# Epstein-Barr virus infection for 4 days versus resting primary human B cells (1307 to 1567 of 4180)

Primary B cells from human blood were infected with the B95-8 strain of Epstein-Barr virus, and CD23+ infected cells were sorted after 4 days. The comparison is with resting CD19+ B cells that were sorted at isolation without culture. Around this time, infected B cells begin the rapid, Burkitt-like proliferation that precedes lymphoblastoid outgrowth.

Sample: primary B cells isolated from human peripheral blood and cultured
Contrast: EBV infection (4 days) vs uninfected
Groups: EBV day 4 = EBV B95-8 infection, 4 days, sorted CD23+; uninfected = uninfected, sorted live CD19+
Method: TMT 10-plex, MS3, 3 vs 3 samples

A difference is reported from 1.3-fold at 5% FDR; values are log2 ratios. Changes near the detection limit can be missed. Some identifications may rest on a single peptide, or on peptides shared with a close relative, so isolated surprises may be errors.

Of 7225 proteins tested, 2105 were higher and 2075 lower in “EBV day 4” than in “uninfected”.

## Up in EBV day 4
TOP3A – DNA topoisomerase 3-alpha; +1.3, 3/3 agree
PRRC2B – Protein PRRC2B; +1.3, 3/3 agree
TRMT10A – tRNA methyltransferase 10 homolog A; +1.3, 3/3 agree
AARS1 – Alanine--tRNA ligase, cytoplasmic; +1.3, 3/3 agree
TIGAR – Fructose-2,6-bisphosphatase TIGAR; +1.3, 3/3 agree
LUZP1 – Leucine zipper protein 1; +1.3, 3/3 agree
MID1IP1 – Mid1-interacting protein 1; +1.3, 2/2 agree
FAM136A – Protein FAM136A; +1.3, 3/3 agree
CGAS – Cyclic GMP-AMP synthase; +1.3, 3/3 agree
PUS7L – Pseudouridylate synthase PUS7L; +1.3, 3/3 agree
ATAD2 – ATPase family AAA domain-containing protein 2; +1.2, 3/3 agree
MSH6 – DNA mismatch repair protein Msh6; +1.2, 3/3 agree
PLA2G4A – Cytosolic phospholipase A2; +1.2, 3/3 agree
LUC7L – Putative RNA-binding protein Luc7-like 1; +1.2, 3/3 agree
FHOD1 – FH1/FH2 domain-containing protein 1; +1.2, 3/3 agree
COLGALT1 – Procollagen galactosyltransferase 1; +1.2, 3/3 agree
BAZ1A – Bromodomain adjacent to zinc finger domain protein 1A; +1.2, 3/3 agree
RANBP1 – Ran-specific GTPase-activating protein; +1.2, 3/3 agree
NUFIP1 – FMR1-interacting protein NUFIP1; +1.2, 3/3 agree
POLD1 – DNA polymerase delta catalytic subunit; +1.2, 3/3 agree
ARHGAP10 – Rho GTPase-activating protein 10; +1.2, 3/3 agree
KDM5C – Lysine-specific demethylase 5C; +1.2, 3/3 agree
ISYNA1 – Inositol-3-phosphate synthase 1; +1.2, 3/3 agree
BSG – Basigin; +1.2, 3/3 agree
PTGR1 – Prostaglandin reductase 1; +1.2, 3/3 agree
PPFIBP1 – Liprin-beta-1; +1.2, 3/3 agree
PUS7 – Pseudouridylate synthase 7 homolog; +1.2, 3/3 agree
HAX1 – HCLS1-associated protein X-1; +1.2, 3/3 agree
IPO11 – Importin-11; +1.2, 3/3 agree
CSDE1 – Cold shock domain-containing protein E1; +1.2, 3/3 agree
ABCF2 – ATP-binding cassette sub-family F member 2; +1.2, 3/3 agree
PLS1 – Plastin-1; +1.2, 2/2 agree
C15orf39 – Uncharacterized protein C15orf39; +1.2, 3/3 agree
FAAP100 – Fanconi anemia core complex-associated protein 100; +1.2, 2/2 agree
GEMIN4 – Gem-associated protein 4; +1.2, 3/3 agree
SNCB – Beta-synuclein; +1.2, 2/2 agree
WDR19 – WD repeat-containing protein 19; +1.2, 2/2 agree
KLHL9 – Kelch-like protein 9; +1.2, 2/2 agree
HSPA4L – Heat shock 70 kDa protein 4L; +1.2, 3/3 agree
ATXN1 – Ataxin-1; +1.2, 3/3 agree
CPOX – Oxygen-dependent coproporphyrinogen-III oxidase, mitochondrial; +1.2, 3/3 agree
GFPT1 – Glutamine--fructose-6-phosphate aminotransferase [isomerizing] 1; +1.2, 3/3 agree
SPINDOC – Spindlin interactor and repressor of chromatin-binding protein; +1.2, 3/3 agree
KBTBD8 – Kelch repeat and BTB domain-containing protein 8; +1.2, 3/3 agree
USP36 – Ubiquitin carboxyl-terminal hydrolase 36; +1.2, 3/3 agree
ETF1 – Eukaryotic peptide chain release factor subunit 1; +1.2, 3/3 agree
NUDC – Nuclear migration protein nudC; +1.2, 3/3 agree
NOA1 – Nitric oxide-associated protein 1; +1.2, 3/3 agree
YME1L1 – ATP-dependent zinc metalloprotease YME1L1; +1.2, 3/3 agree
BEND3 – BEN domain-containing protein 3; +1.2, 3/3 agree
LARP1B – La-related protein 1B; +1.2, 3/3 agree
N4BP2 – NEDD4-binding protein 2; +1.2, 3/3 agree
MAGED1 – Melanoma-associated antigen D1; +1.2, 3/3 agree
GRPEL1 – GrpE protein homolog 1, mitochondrial; +1.2, 3/3 agree
GLMN – Glomulin; +1.2, 3/3 agree
BRAT1 – Integrator complex assembly factor BRAT1; +1.2, 2/2 agree
RFWD3 – E3 ubiquitin-protein ligase RFWD3; +1.2, 3/3 agree
TSTD2 – Thiosulfate sulfurtransferase/rhodanese-like domain-containing protein 2; +1.2, 3/3 agree
SNAPC2 – snRNA-activating protein complex subunit 2; +1.2, 2/2 agree
SPTLC2 – Serine palmitoyltransferase 2; +1.2, 3/3 agree
FAM98A – Protein FAM98A; +1.2, 3/3 agree
MTMR2 – Phosphatidylinositol-3,5-bisphosphate 3-phosphatase MTMR2; +1.2, 2/2 agree
PMAIP1 – Phorbol-12-myristate-13-acetate-induced protein 1; +1.2, 2/2 agree
PLCB3 – 1-phosphatidylinositol 4,5-bisphosphate phosphodiesterase beta-3; +1.2, 3/3 agree
HSPA14 – Heat shock 70 kDa protein 14; +1.2, 3/3 agree
RFC4 – Replication factor C subunit 4; +1.2, 3/3 agree
CERS2 – Ceramide synthase 2; +1.2, 3/3 agree
ASNSD1 – Asparagine synthetase domain-containing protein 1; +1.2, 2/2 agree
ARID3A – AT-rich interactive domain-containing protein 3A; +1.2, 3/3 agree
LSM12 – Protein LSM12; +1.2, 3/3 agree
KIF20B – Kinesin-like protein KIF20B; +1.2, 3/3 agree
GMPS – GMP synthase [glutamine-hydrolyzing]; +1.2, 3/3 agree
KLHL12 – Kelch-like protein 12; +1.2, 2/2 agree
PTEN – Phosphatidylinositol 3,4,5-trisphosphate 3-phosphatase and dual-specificity protein phosphatase PTEN; +1.2, 3/3 agree
PA2G4 – Proliferation-associated protein 2G4; +1.2, 3/3 agree
TOMM34 – Mitochondrial import receptor subunit TOM34; +1.2, 3/3 agree
NLN – Neurolysin, mitochondrial; +1.2, 3/3 agree
ASS1 – Argininosuccinate synthase; +1.2, 3/3 agree
COA4 – Cytochrome c oxidase assembly factor 4 homolog, mitochondrial; +1.2, 2/2 agree
DHCR24 – Delta(24)-sterol reductase; +1.2, 3/3 agree
ARMC6 – Armadillo repeat-containing protein 6; +1.2, 3/3 agree
FBXO46 – F-box only protein 46; +1.2, 2/2 agree
DDX20 – Probable ATP-dependent RNA helicase DDX20; +1.2, 3/3 agree
CHCHD1 – Small ribosomal subunit protein mS37; +1.2, 3/3 agree
SELL – L-selectin; +1.2, 3/3 agree
EIF2A – Eukaryotic translation initiation factor 2A; +1.2, 3/3 agree
PPM1G – Protein phosphatase 1G; +1.2, 3/3 agree
NAMPT – Nicotinamide phosphoribosyltransferase; +1.2, 3/3 agree
POLE4 – DNA polymerase epsilon subunit 4; +1.2, 3/3 agree
TTI1 – TELO2-interacting protein 1 homolog; +1.2, 3/3 agree
TRMT44 – Probable tRNA (uracil-O(2)-)-methyltransferase; +1.2, 3/3 agree
RAB34 – Ras-related protein Rab-34; +1.2, 3/3 agree
TELO2 – Telomere length regulation protein TEL2 homolog; +1.2, 3/3 agree
DUT – Deoxyuridine 5'-triphosphate nucleotidohydrolase, mitochondrial; +1.2, 3/3 agree
NCDN – Neurochondrin; +1.2, 3/3 agree
NTMT1 – N-terminal Xaa-Pro-Lys N-methyltransferase 1; +1.2, 3/3 agree
ASB3 – Ankyrin repeat and SOCS box protein 3; +1.2, 2/2 agree
CEP97 – Centrosomal protein of 97 kDa; +1.2, 3/3 agree
PES1 – Pescadillo homolog; +1.2, 3/3 agree
GRAMD1A – Protein Aster-A; +1.2, 3/3 agree
VEZT – Vezatin; +1.2, 3/3 agree
SYNJ2 – Synaptojanin-2; +1.2, 3/3 agree
MTMR4 – Phosphatidylinositol-3,5-bisphosphate 3-phosphatase MTMR4; +1.1, 3/3 agree
ZNF598 – E3 ubiquitin-protein ligase ZNF598; +1.1, 3/3 agree
RFC3 – Replication factor C subunit 3; +1.1, 3/3 agree
TTC4 – Tetratricopeptide repeat protein 4; +1.1, 3/3 agree
ADSS2 – Adenylosuccinate synthetase isozyme 2; +1.1, 3/3 agree
TJP2 – Tight junction protein 2; +1.1, 3/3 agree
KPNA3 – Importin subunit alpha-4; +1.1, 2/2 agree
INSR – Insulin receptor; +1.1, 3/3 agree
GPR183 – G-protein coupled receptor 183; +1.1, 3/3 agree
MAT2A – S-adenosylmethionine synthase isoform type-2; +1.1, 3/3 agree
GTSF1 – Gametocyte-specific factor 1; +1.1, 2/2 agree
SLC25A33 – Solute carrier family 25 member 33; +1.1, 3/3 agree
WDR73 – Integrator complex assembly factor WDR73; +1.1, 2/2 agree
HSPA2 – Heat shock-related 70 kDa protein 2; +1.1, 3/3 agree
YBX1 – Y-box-binding protein 1; +1.1, 3/3 agree
CCDC88A – Girdin; +1.1, 3/3 agree
CTU2 – Cytoplasmic tRNA 2-thiolation protein 2; +1.1, 3/3 agree
RNF145 – RING finger protein 145; +1.1, 2/2 agree
SMIM19 – Small integral membrane protein 19; +1.1, 2/2 agree
ECPAS – Proteasome adapter and scaffold protein ECM29; +1.1, 3/3 agree
OBI1 – ORC ubiquitin ligase 1; +1.1, 3/3 agree
CAMKK2 – Calcium/calmodulin-dependent protein kinase kinase 2; +1.1, 3/3 agree
RPUSD1 – RNA pseudouridylate synthase domain-containing protein 1; +1.1, 3/3 agree
IFT81 – Intraflagellar transport protein 81 homolog; +1.1, 2/2 agree
ATXN2 – Ataxin-2; +1.1, 3/3 agree
ZNF385A – Zinc finger protein 385A; +1.1, 3/3 agree
GPCPD1 – Glycerophosphocholine phosphodiesterase GPCPD1; +1.1, 3/3 agree
ACOX1 – Peroxisomal acyl-coenzyme A oxidase 1; +1.1, 3/3 agree
TRIM5 – Tripartite motif-containing protein 5; +1.1, 3/3 agree

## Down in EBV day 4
STK39 – STE20/SPS1-related proline-alanine-rich protein kinase; -1.1, 3/3 agree
SAP130 – Histone deacetylase complex subunit SAP130; -1.1, 3/3 agree
IRF8 – Interferon regulatory factor 8; -1.1, 3/3 agree
NRAS – GTPase NRas; -1.1, 3/3 agree
PRDX5 – Peroxiredoxin-5, mitochondrial; -1.1, 3/3 agree
SH3BP1 – SH3 domain-binding protein 1; -1.1, 3/3 agree
MFSD11 – UNC93-like protein MFSD11; -1.1, 3/3 agree
IDH3G – Isocitrate dehydrogenase [NAD] subunit gamma, mitochondrial; -1.1, 3/3 agree
H2AZ2 – Histone H2A.V; -1.1, 3/3 agree
SMARCC2 – SWI/SNF complex subunit SMARCC2; -1.1, 3/3 agree
ATRX – Transcriptional regulator ATRX; -1.1, 3/3 agree
ZNF146 – Zinc finger protein OZF; -1.1, 3/3 agree
ZNF174 – Zinc finger protein 174; -1.1, 3/3 agree
CYFIP2 – Cytoplasmic FMR1-interacting protein 2; -1.1, 3/3 agree
TMOD2 – Tropomodulin-2; -1.1, 3/3 agree
PEBP1 – Phosphatidylethanolamine-binding protein 1; -1.1, 3/3 agree
ARHGAP15 – Rho GTPase-activating protein 15; -1.1, 3/3 agree
BANP – Protein BANP; -1.1, 3/3 agree
CD74 – HLA class II histocompatibility antigen gamma chain; -1.1, 3/3 agree
PLXNA1 – Plexin-A1; -1.1, 2/2 agree
GSTK1 – Glutathione S-transferase kappa 1; -1.1, 3/3 agree
MTM1 – Myotubularin; -1.1, 3/3 agree
APBB1IP – Amyloid beta A4 precursor protein-binding family B member 1-interacting protein; -1.1, 3/3 agree
CAB39L – Calcium-binding protein 39-like; -1.1, 3/3 agree
SYNGR2 – Synaptogyrin-2; -1.1, 3/3 agree
CRTC3 – CREB-regulated transcription coactivator 3; -1.1, 3/3 agree
PDK2 – [Pyruvate dehydrogenase (acetyl-transferring)] kinase isozyme 2, mitochondrial; -1.1, 2/2 agree
PIK3R1 – Phosphatidylinositol 3-kinase regulatory subunit alpha; -1.1, 3/3 agree
CRAT – Carnitine O-acetyltransferase; -1.1, 3/3 agree
IST1 – IST1 homolog; -1.1, 3/3 agree
ZFP62 – Zinc finger protein 62 homolog; -1.1, 3/3 agree
DENND3 – DENN domain-containing protein 3; -1.1, 3/3 agree
RAB22A – Ras-related protein Rab-22A; -1.1, 3/3 agree
TMEM65 – Transmembrane protein 65; -1.0, 3/3 agree
RDH14 – Retinol dehydrogenase 14; -1.0, 3/3 agree
LZTFL1 – Leucine zipper transcription factor-like protein 1; -1.0, 3/3 agree
TXNIP – Thioredoxin-interacting protein; -1.0, 3/3 agree
NAGK – N-acetyl-D-glucosamine kinase; -1.0, 3/3 agree
TPM3 – Tropomyosin alpha-3 chain; -1.0, 3/3 agree
PRPF39 – Pre-mRNA-processing factor 39; -1.0, 3/3 agree
GRK6 – G protein-coupled receptor kinase 6; -1.0, 3/3 agree
CSTB – Cystatin-B; -1.0, 3/3 agree
EPC1 – Enhancer of polycomb homolog 1; -1.0, 3/3 agree
HAGH – Hydroxyacylglutathione hydrolase, mitochondrial; -1.0, 3/3 agree
PRXL2B – Prostamide/prostaglandin F synthase; -1.0, 3/3 agree
HSD17B11 – Estradiol 17-beta-dehydrogenase 11; -1.0, 3/3 agree
MAP2 – Microtubule-associated protein 2; -1.0, 3/3 agree
ZNF236 – Zinc finger protein 236; -1.0, 3/3 agree
SUCLG2 – Succinate--CoA ligase [GDP-forming] subunit beta, mitochondrial; -1.0, 3/3 agree
FES – Tyrosine-protein kinase Fes/Fps; -1.0, 3/3 agree
PEF1 – Peflin; -1.0, 3/3 agree
JADE1 – Protein Jade-1; -1.0, 3/3 agree
NR2C2 – Nuclear receptor subfamily 2 group C member 2; -1.0, 3/3 agree
DCXR – L-xylulose reductase; -1.0, 3/3 agree
RFFL – E3 ubiquitin-protein ligase rififylin; -1.0, 3/3 agree
LAMP1 – Lysosome-associated membrane glycoprotein 1; -1.0, 3/3 agree
PRDX2 – Peroxiredoxin-2; -1.0, 3/3 agree
SIN3A – Paired amphipathic helix protein Sin3a; -1.0, 3/3 agree
AGO3 – Protein argonaute-3; -1.0, 3/3 agree
THUMPD1 – THUMP domain-containing protein 1; -1.0, 3/3 agree
VAV1 – Proto-oncogene vav; -1.0, 3/3 agree
SMARCA2 – SWI/SNF-related matrix-associated actin-dependent regulator of chromatin subfamily A member 2; -1.0, 3/3 agree
CYBA – Cytochrome b-245 light chain; -1.0, 3/3 agree
PGS1 – CDP-diacylglycerol--glycerol-3-phosphate 3-phosphatidyltransferase, mitochondrial; -1.0, 3/3 agree
BSCL2 – Seipin; -1.0, 2/2 agree
TFAM – Transcription factor A, mitochondrial; -1.0, 3/3 agree
DOP1B – Protein DOP1B; -1.0, 3/3 agree
COQ9 – Ubiquinone biosynthesis protein COQ9, mitochondrial; -1.0, 3/3 agree
PAFAH1B2 – Platelet-activating factor acetylhydrolase IB subunit alpha2; -1.0, 2/2 agree
MIS12 – Protein MIS12 homolog; -1.0, 3/3 agree
CKAP4 – Cytoskeleton-associated protein 4; -1.0, 3/3 agree
FLI1 – Friend leukemia integration 1 transcription factor; -1.0, 3/3 agree
ADH5 – Alcohol dehydrogenase class-3; -1.0, 3/3 agree
MTRFR – Mitochondrial translation release factor in rescue; -1.0, 2/2 agree
KLHL6 – Kelch-like protein 6; -1.0, 3/3 agree
NFYC – Nuclear transcription factor Y subunit gamma; -1.0, 3/3 agree
CAPNS1 – Calpain small subunit 1; -1.0, 3/3 agree
N4BP2L1 – NEDD4-binding protein 2-like 1; -1.0, 2/2 agree
PDS5B – Sister chromatid cohesion protein PDS5 homolog B; -1.0, 3/3 agree
CCDC90B – Coiled-coil domain-containing protein 90B, mitochondrial; -1.0, 2/2 agree
PPP1R21 – Protein phosphatase 1 regulatory subunit 21; -1.0, 3/3 agree
TBC1D10A – TBC1 domain family member 10A; -1.0, 3/3 agree
HSPBAP1 – HSPB1-associated protein 1; -1.0, 2/2 agree
MAPK9 – Mitogen-activated protein kinase 9; -1.0, 2/2 agree
MOB2 – MOB kinase activator 2; -1.0, 3/3 agree
CNTRL – Centriolin; -1.0, 3/3 agree
MYL6 – Myosin light polypeptide 6; -1.0, 3/3 agree
ZFY – Zinc finger Y-chromosomal protein; -1.0, 3/3 agree
PLCG2 – 1-phosphatidylinositol 4,5-bisphosphate phosphodiesterase gamma-2; -1.0, 3/3 agree
CYP20A1 – Cytochrome P450 20A1; -1.0, 3/3 agree
JARID2 – Protein Jumonji; -1.0, 3/3 agree
ARHGAP9 – Rho GTPase-activating protein 9; -1.0, 3/3 agree
SPTBN4 – Spectrin beta chain, non-erythrocytic 4; -1.0, 3/3 agree
LBR – Delta(14)-sterol reductase LBR; -1.0, 3/3 agree
SPRY1 – Protein sprouty homolog 1; -1.0, 2/2 agree
RUSF1 – RUS family member 1; -1.0, 3/3 agree
LRCH4 – Leucine-rich repeat and calponin homology domain-containing protein 4; -1.0, 3/3 agree
PIP4K2A – Phosphatidylinositol 5-phosphate 4-kinase type-2 alpha; -1.0, 3/3 agree
DGKQ – Diacylglycerol kinase theta; -1.0, 2/2 agree
STRIP1 – Striatin-interacting protein 1; -1.0, 3/3 agree
CDS2 – Phosphatidate cytidylyltransferase 2; -1.0, 3/3 agree
ODF2 – Outer dense fiber protein 2; -1.0, 3/3 agree
ANKRD44 – Serine/threonine-protein phosphatase 6 regulatory ankyrin repeat subunit B; -1.0, 3/3 agree
AGPAT5 – 1-acyl-sn-glycerol-3-phosphate acyltransferase epsilon; -1.0, 3/3 agree
CNST – Consortin; -1.0, 3/3 agree
EXOG – Nuclease EXOG, mitochondrial; -1.0, 3/3 agree
PCMT1 – Protein-L-isoaspartate(D-aspartate) O-methyltransferase; -1.0, 3/3 agree
EML3 – Echinoderm microtubule-associated protein-like 3; -1.0, 3/3 agree
IKBKB – Inhibitor of nuclear factor kappa-B kinase subunit beta; -1.0, 3/3 agree
ANXA5 – Annexin A5; -1.0, 3/3 agree
SPG7 – Mitochondrial inner membrane m-AAA protease component paraplegin; -1.0, 3/3 agree
NISCH – Nischarin; -1.0, 3/3 agree
PPP4C – Serine/threonine-protein phosphatase 4 catalytic subunit; -1.0, 3/3 agree
IRAK4 – Interleukin-1 receptor-associated kinase 4; -1.0, 3/3 agree
NADSYN1 – Glutamine-dependent NAD(+) synthetase; -1.0, 3/3 agree
ERGIC1 – Endoplasmic reticulum-Golgi intermediate compartment protein 1; -1.0, 3/3 agree
ARPC3 – Actin-related protein 2/3 complex subunit 3; -1.0, 3/3 agree
RUFY1 – RUN and FYVE domain-containing protein 1; -1.0, 3/3 agree
NUCKS1 – Nuclear ubiquitous casein and cyclin-dependent kinase substrate 1; -1.0, 3/3 agree
SZT2 – KICSTOR complex protein SZT2; -1.0, 3/3 agree
AKR1B1 – Aldo-keto reductase family 1 member B1; -1.0, 3/3 agree
TSN – Translin; -1.0, 3/3 agree
CCDC93 – Coiled-coil domain-containing protein 93; -1.0, 3/3 agree
CDC42SE1 – CDC42 small effector protein 1; -1.0, 2/2 agree
LCOR – Ligand-dependent corepressor; -1.0, 3/3 agree
ZNF317 – Zinc finger protein 317; -1.0, 2/2 agree
MOGS – Mannosyl-oligosaccharide glucosidase; -1.0, 3/3 agree
ECH1 – Delta(3,5)-Delta(2,4)-dienoyl-CoA isomerase, mitochondrial; -1.0, 3/3 agree
TCF7 – Transcription factor 7; -1.0, 2/2 agree
CTBS – Di-N-acetylchitobiase; -1.0, 3/3 agree